== CBLL1 (E3 ubiquitin-protein ligase Hakai), Sus scrofa [A0A8D0SWZ8] ==

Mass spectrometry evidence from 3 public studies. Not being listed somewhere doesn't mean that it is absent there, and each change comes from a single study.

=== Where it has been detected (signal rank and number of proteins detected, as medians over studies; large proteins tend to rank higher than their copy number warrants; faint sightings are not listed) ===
- pancreatic ductal organoids — no. 3500 of 8300 (1 study)
- ileum — no. 2300 of 3300 (1 study)
- pancreas — no. 4600 of 6900 (1 study)